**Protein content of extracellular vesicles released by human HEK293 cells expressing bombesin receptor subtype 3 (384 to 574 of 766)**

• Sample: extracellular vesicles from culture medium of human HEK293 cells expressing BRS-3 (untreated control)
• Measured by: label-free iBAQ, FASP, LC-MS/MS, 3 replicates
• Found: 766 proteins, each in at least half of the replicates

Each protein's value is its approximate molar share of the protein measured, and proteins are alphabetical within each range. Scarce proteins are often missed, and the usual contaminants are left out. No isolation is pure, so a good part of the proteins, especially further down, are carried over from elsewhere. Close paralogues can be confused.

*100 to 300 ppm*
• AIMP1 Aminoacyl tRNA synthase complex-interacting multifunctional protein 1 — annotated in: nucleus and cytoplasm
• ANXA7 Annexin A7
• ARF1/ARF3/ARF5 ADP-ribosylation factor 1 — annotated in: Golgi and synapse
• CAP1 Adenylyl cyclase-associated protein 1 — annotated in: cell membrane
• CD59 CD59 glycoprotein — annotated in: cell membrane and secreted
• CKMT1A Creatine kinase U-type, mitochondrial — annotated in: mitochondrion
• CLEC11A C-type lectin domain family 11 member A — annotated in: cytoplasm and secreted
• COMP Cartilage oligomeric matrix protein — annotated in: secreted and extracellular space
• CPNE3 Copine-3 — annotated in: nucleus and cytoplasm
• DDX3X/DDX3Y ATP-dependent RNA helicase DDX3X — annotated in: cell membrane and nucleus
• DMBT1 Scavenger receptor cysteine-rich domain-containing protein DMBT1 — annotated in: secreted
• DPYSL2 Dihydropyrimidinase-related protein 2 — annotated in: cytoplasm and cytosol
• EIF3K Eukaryotic translation initiation factor 3 subunit K — annotated in: nucleus and cytoplasm
• EIF3L Eukaryotic translation initiation factor 3 subunit L — annotated in: cytoplasm
• EIF4A3 Eukaryotic initiation factor 4A-III — annotated in: nucleus and cytoplasm
• ELAVL1 ELAV-like protein 1 — annotated in: cytoplasm and nucleus
• EML2 Echinoderm microtubule-associated protein-like 2 — annotated in: cytoplasm and cytoskeleton
• EPRS1 Bifunctional glutamate/proline--tRNA ligase — annotated in: cytoplasm and cytosol
• ETF1 Eukaryotic peptide chain release factor subunit 1 — annotated in: cytoplasm
• FABP5 Fatty acid-binding protein 5 — annotated in: cytoplasm and nucleus
• FBL rRNA 2'-O-methyltransferase fibrillarin — annotated in: nucleus and nucleolus
• FN1 Fibronectin — annotated in: secreted and extracellular space
• FSCN1 Fascin — annotated in: cytoplasm and cytosol
• GANAB Neutral alpha-glucosidase AB — annotated in: endoplasmic reticulum and Golgi
• GDI2 Rab GDP dissociation inhibitor beta — annotated in: cytoplasm and membrane
• GOT2 Aspartate aminotransferase, mitochondrial — annotated in: mitochondrion and cell membrane
• IGF2BP1 Insulin-like growth factor 2 mRNA-binding protein 1 — annotated in: nucleus and cytoplasm
• IGSF8 Immunoglobulin superfamily member 8 — annotated in: cell membrane
• LAMC1 Laminin subunit gamma-1 — annotated in: secreted and extracellular space
• LIMS1 LIM and senescent cell antigen-like-containing domain protein 1 — annotated in: cell junction and focal adhesion
• M6PR Cation-dependent mannose-6-phosphate receptor — annotated in: lysosome
• NACA Nascent polypeptide-associated complex subunit alpha, muscle-specific form — annotated in: cytoplasm and nucleus
• NDRG1 Protein NDRG1 — annotated in: cytoplasm and cytosol
• OAT Ornithine aminotransferase, mitochondrial — annotated in: mitochondrion
• PARVB Beta-parvin — annotated in: cell junction and focal adhesion
• PDIA3 Protein disulfide-isomerase A3 — annotated in: endoplasmic reticulum and melanosome
• PFKP ATP-dependent 6-phosphofructokinase, platelet type — annotated in: cytoplasm
• PPP1CB Serine/threonine-protein phosphatase PP1-beta catalytic subunit — annotated in: cytoplasm and nucleus
• PRPS1/PRPS1L1 Ribose-phosphate pyrophosphokinase 1
• PSMC6 26S proteasome regulatory subunit 10B — annotated in: cytoplasm and nucleus
• PSMD4 26S proteasome non-ATPase regulatory subunit 4
• RAC1/RAC3/RAC2 Ras-related C3 botulinum toxin substrate 1 — annotated in: cell membrane and melanosome
• RARS1 Arginine--tRNA ligase, cytoplasmic — annotated in: cytoplasm and cytosol
• RBM39 RNA-binding protein 39 — annotated in: nucleus
• RPS15 Small ribosomal subunit protein uS19 — annotated in: cytoplasm
• RTCB RNA-splicing ligase RtcB homolog — annotated in: nucleus and cytoplasm
• SEPTIN2 Septin-2 — annotated in: cytoplasm and cytoskeleton
• SUPT5H Transcription elongation factor SPT5 — annotated in: nucleus
• SYPL1 Synaptophysin-like protein 1 — annotated in: cytoplasmic vesicle membrane and melanosome
• TOP1 DNA topoisomerase 1 — annotated in: nucleus and nucleolus
• U2AF1 Splicing factor U2AF 35 kDa subunit — annotated in: nucleus
• VDAC2 Non-selective voltage-gated ion channel VDAC2 — annotated in: mitochondrion and membrane
• WDR1 WD repeat-containing protein 1 — annotated in: cytoplasm and cytoskeleton
• YBX3/YBX2 Y-box-binding protein 3 — annotated in: cytoplasm and nucleus
• ZG16B Pancreatic adenocarcinoma up-regulated factor — annotated in: secreted and cytoplasm

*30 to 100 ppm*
• ACLY ATP-citrate synthase — annotated in: cytoplasm and cytosol
• AGRN Agrin — annotated in: secreted and extracellular space
• AKR1A1 Aldo-keto reductase family 1 member A1 — annotated in: cytoplasm and cytosol
• ALDH9A1 4-trimethylaminobutyraldehyde dehydrogenase — annotated in: cytoplasm and cytosol
• ANXA4 Annexin A4 — annotated in: zymogen granule membrane
• APOE Apolipoprotein E — annotated in: secreted and extracellular space
• ATP1B1 Sodium/potassium-transporting ATPase subunit beta-1 — annotated in: cell membrane and apical cell membrane
• ATP6V1B2/ATP6V1B1 V-type proton ATPase subunit B, brain isoform — annotated in: apical cell membrane and melanosome
• BOLA2 BolA-like protein 2 — annotated in: cytoplasm and nucleus
• CAD Multifunctional protein CAD — annotated in: cytoplasm and nucleus
• CAPZA2 F-actin-capping protein subunit alpha-2
• CAPZB F-actin-capping protein subunit beta — annotated in: cytoplasm and cytoskeleton
• CD151 CD151 antigen — annotated in: cell membrane
• CDH1 Cadherin-1 — annotated in: cell junction and adherens junction
• CISD1 CDGSH iron-sulfur domain-containing protein 1 — annotated in: mitochondrion
• COL14A1 Collagen alpha-1(XIV) chain — annotated in: secreted and extracellular space
• COPS8 COP9 signalosome complex subunit 8 — annotated in: cytoplasm and nucleus
• COX5A Cytochrome c oxidase subunit 5A, mitochondrial — annotated in: mitochondrion
• CPSF6 Cleavage and polyadenylation specificity factor subunit 6 — annotated in: nucleus and nucleoplasm
• CS Citrate synthase, mitochondrial — annotated in: mitochondrion
• CTPS1 CTP synthase 1 — annotated in: cytoplasm and cytosol
• DBN1 Drebrin — annotated in: cytoplasm and cell projection
• DCTN2 Dynactin subunit 2 — annotated in: cytoplasm and cytoskeleton
• DDX46 Probable ATP-dependent RNA helicase DDX46 — annotated in: nucleus and cajal body
• DDX5 Probable ATP-dependent RNA helicase DDX5 — annotated in: nucleus and nucleolus
• DDX6 Probable ATP-dependent RNA helicase DDX6 — annotated in: cytoplasm and p-body
• DHX15 ATP-dependent RNA helicase DHX15 — annotated in: nucleus and nucleolus
• DNM2 Dynamin-2 — annotated in: cytoplasm and cytoskeleton
• DYNC1H1 Cytoplasmic dynein 1 heavy chain 1 — annotated in: cytoplasm and cytoskeleton
• EEF1E1 Eukaryotic translation elongation factor 1 epsilon-1 — annotated in: cytoplasm and cytosol
• EIF2S2 Eukaryotic translation initiation factor 2 subunit 2 — annotated in: cytoplasm and cytosol
• EIF3H Eukaryotic translation initiation factor 3 subunit H — annotated in: cytoplasm
• EIF4G1 Eukaryotic translation initiation factor 4 gamma 1 — annotated in: cytoplasm and nucleus
• EIF4H Eukaryotic translation initiation factor 4H — annotated in: cytoplasm and perinuclear region
• EIF5B Eukaryotic translation initiation factor 5B — annotated in: cytoplasm
• EPB41L2 Band 4.1-like protein 2 — annotated in: cytoplasm and cytoskeleton
• ERP44 Endoplasmic reticulum resident protein 44 — annotated in: endoplasmic reticulum
• ETFA Electron transfer flavoprotein subunit alpha, mitochondrial — annotated in: mitochondrion
• EZR Ezrin — annotated in: apical cell membrane and cell projection
• F11R Junctional adhesion molecule A — annotated in: cell junction and tight junction
• FAM98B Protein FAM98B — annotated in: nucleus and cytoplasm
• FARSB Phenylalanine--tRNA ligase beta subunit — annotated in: cytoplasm
• FERMT3 Fermitin family homolog 3 — annotated in: cell projection and podosome
• FLOT1 Flotillin-1 — annotated in: cell membrane and endosome
• FMOD Fibromodulin — annotated in: secreted and extracellular space
• GALK1 Galactokinase
• GGT1/GGT3P Glutathione hydrolase 1 proenzyme — annotated in: cell membrane
• GMPS GMP synthase [glutamine-hydrolyzing] — annotated in: cytoplasm and cytosol
• GTF2F1 General transcription factor IIF subunit 1 — annotated in: nucleus
• GYS1 Glycogen [starch] synthase, muscle
• HACD3 Very-long-chain (3R)-3-hydroxyacyl-CoA dehydratase 3 — annotated in: endoplasmic reticulum
• HDAC1/HDAC2 Histone deacetylase 1 — annotated in: nucleus
• HDGFL2 Hepatoma-derived growth factor-related protein 2 — annotated in: nucleus and cytoplasm
• HNRNPDL Heterogeneous nuclear ribonucleoprotein D-like — annotated in: nucleus and cytoplasm
• HPRT1 Hypoxanthine-guanine phosphoribosyltransferase — annotated in: cytoplasm
• HSD17B10 3-hydroxyacyl-CoA dehydrogenase type-2 — annotated in: mitochondrion
• HSPA9 Stress-70 protein, mitochondrial — annotated in: mitochondrion and nucleus
• IARS1 Isoleucine--tRNA ligase, cytoplasmic — annotated in: cytoplasm and cytosol
• IGF2 Insulin-like growth factor 2 — annotated in: secreted
• IGF2R Cation-independent mannose-6-phosphate receptor — annotated in: Golgi and endosome membrane
• ITGA2B Integrin alpha-IIb — annotated in: membrane
• ITGB3 Integrin beta-3 — annotated in: cell membrane and cell projection
• KIF5B Kinesin-1 heavy chain — annotated in: cytoplasm and cytoskeleton
• KRT8 Keratin, type II cytoskeletal 8 — annotated in: cytoplasm and nucleus
• LAMB1 Laminin subunit beta-1 — annotated in: secreted and extracellular space
• LRP1 Prolow-density lipoprotein receptor-related protein 1 — annotated in: cell membrane and membrane
• LUC7L3 Luc7-like protein 3 — annotated in: nucleus
• MAPRE2 Microtubule-associated protein RP/EB family member 2 — annotated in: cytoplasm and cytoskeleton
• MARS1 Methionine--tRNA ligase, cytoplasmic — annotated in: cytoplasm and cytosol
• MAT2A S-adenosylmethionine synthase isoform type-2
• MCM5 DNA replication licensing factor MCM5 — annotated in: nucleus and chromosome
• MDH1 Malate dehydrogenase, cytoplasmic — annotated in: cytoplasm and cytosol
• MRTO4 mRNA turnover protein 4 homolog — annotated in: nucleus and nucleolus
• MTHFD1 C-1-tetrahydrofolate synthase, cytoplasmic — annotated in: cytoplasm
• MYH10 Myosin-10 — annotated in: cell projection and lamellipodium
• NAA10/NAA11 N-alpha-acetyltransferase 10 — annotated in: cytoplasm and nucleus
• NMT1 Glycylpeptide N-tetradecanoyltransferase 1 — annotated in: cytoplasm and cytosol
• NPEPPS Puromycin-sensitive aminopeptidase — annotated in: cytoplasm and cytosol
• PDCD6IP Programmed cell death 6-interacting protein — annotated in: cytoplasm and cytosol
• PEBP1 Phosphatidylethanolamine-binding protein 1 — annotated in: cytoplasm
• PGD 6-phosphogluconate dehydrogenase, decarboxylating — annotated in: cytoplasm
• PGM1 Phosphoglucomutase-1 — annotated in: cytoplasm
• PLSCR1 Phospholipid scramblase 1 — annotated in: cell membrane and nucleus
• PPA1 Inorganic pyrophosphatase — annotated in: cytoplasm
• PPP2R2A Serine/threonine-protein phosphatase 2A 55 kDa regulatory subunit B alpha isoform
• PRDX3 Thioredoxin-dependent peroxide reductase, mitochondrial — annotated in: mitochondrion and cytoplasm
• PRDX5 Peroxiredoxin-5, mitochondrial — annotated in: mitochondrion and cytoplasm
• PRKDC DNA-dependent protein kinase catalytic subunit — annotated in: nucleus and nucleolus
• PRPF8 Pre-mRNA-processing-splicing factor 8 — annotated in: nucleus
• PSMB4 Proteasome subunit beta type-4 — annotated in: cytoplasm and nucleus
• PSMC2 26S proteasome regulatory subunit 7 — annotated in: cytoplasm
• PSMC3 26S proteasome regulatory subunit 6A — annotated in: cytoplasm and nucleus
• PSMD1 26S proteasome non-ATPase regulatory subunit 1
• PSMD12 26S proteasome non-ATPase regulatory subunit 12
• PSMD3 26S proteasome non-ATPase regulatory subunit 3
• PUF60 Poly(U)-binding-splicing factor PUF60 — annotated in: nucleus
• QARS1 Glutamine--tRNA ligase — annotated in: cytoplasm and cytosol
• RAB2A/RAB2B Ras-related protein Rab-2A — annotated in: endoplasmic reticulum and melanosome
• RBMXL1/RBMX/RBMXL2/… RNA binding motif protein, X-linked-like-1 — annotated in: nucleus
• RNPS1 RNA-binding protein with serine-rich domain 1 — annotated in: nucleus and cytoplasm
• SARNP SAP domain-containing ribonucleoprotein — annotated in: nucleus
• SARS1 Serine--tRNA ligase, cytoplasmic — annotated in: cytoplasm and nucleus
• SEPTIN7 Septin-7 — annotated in: cytoplasm and chromosome
• SERPINE2 Glia-derived nexin — annotated in: secreted and extracellular space
• SERPINH1 Serpin H1 — annotated in: endoplasmic reticulum
• SF3A3 Splicing factor 3A subunit 3 — annotated in: nucleus
• SF3B1 Splicing factor 3B subunit 1 — annotated in: nucleus
• SF3B3 Splicing factor 3B subunit 3 — annotated in: nucleus
• SF3B4 Splicing factor 3B subunit 4 — annotated in: nucleus
• SF3B6 Splicing factor 3B subunit 6 — annotated in: nucleus
• SLC25A3 Solute carrier family 25 member 3 — annotated in: mitochondrion
• SLC2A1 Solute carrier family 2, facilitated glucose transporter member 1 — annotated in: cell membrane and melanosome
• SLC38A2 Sodium-coupled neutral amino acid symporter 2 — annotated in: cell membrane
• SLC3A2 Amino acid transporter heavy chain SLC3A2 — annotated in: apical cell membrane and cell membrane
• SMN1 Survival motor neuron protein — annotated in: nucleus and gem
• SNRPA1 U2 small nuclear ribonucleoprotein A' — annotated in: nucleus
• SNU13 NHP2-like protein 1 — annotated in: nucleus and nucleolus
• SNX2 Sorting nexin-2 — annotated in: early endosome membrane and cell projection
• SREK1 Splicing regulatory glutamine/lysine-rich protein 1 — annotated in: nucleus
• SRSF9 Serine/arginine-rich splicing factor 9 — annotated in: nucleus
• STC1 Stanniocalcin-1 — annotated in: secreted
• STIP1 Stress-induced-phosphoprotein 1 — annotated in: cytoplasm and nucleus
• STX7 Syntaxin-7 — annotated in: early endosome membrane
• TAF15 TATA-binding protein-associated factor 2N — annotated in: nucleus and cytoplasm
• TBCB Tubulin-folding cofactor B — annotated in: cytoplasm and cytoskeleton
• TCOF1 Treacle protein — annotated in: nucleus and nucleolus
• THBS4 Thrombospondin-4 — annotated in: endoplasmic reticulum and sarcoplasmic reticulum
• TKT Transketolase
• TOP2A DNA topoisomerase 2-alpha — annotated in: cytoplasm and nucleus
• TUBG2/TUBG1 Tubulin gamma-2 chain — annotated in: cytoplasm and cytoskeleton
• UFD1 Ubiquitin recognition factor in ER-associated degradation protein 1 — annotated in: nucleus and cytoplasm
• VPS35 Vacuolar protein sorting-associated protein 35 — annotated in: cytoplasm and membrane
• WBP11 WW domain-binding protein 11 — annotated in: nucleus and cytoplasm
• YWHAB 14-3-3 protein beta/alpha — annotated in: cytoplasm and melanosome
• YWHAG 14-3-3 protein gamma — annotated in: cytoplasm and cytosol
• YWHAQ 14-3-3 protein theta — annotated in: cytoplasm